Equus caballus MAMDC2 – MAM domain containing 2

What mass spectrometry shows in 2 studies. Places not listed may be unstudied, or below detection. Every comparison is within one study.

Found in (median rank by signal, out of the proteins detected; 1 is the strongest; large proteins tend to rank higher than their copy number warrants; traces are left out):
superficial digital flexor tendon [#180 of 4600 (1 study)]
deep digital flexor tendon [#260 of 3900 (1 study)]
common digital extensor tendon [#590 of 3800 (1 study)]
articular cartilage [#650 of 3000 (1 study)]

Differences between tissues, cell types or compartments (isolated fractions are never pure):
deep digital flexor tendon vs common digital extensor tendon [Equus caballus]: 2.3-fold higher (n=19)
superficial digital flexor tendon vs common digital extensor tendon [Equus caballus]: 2-fold higher (n=19)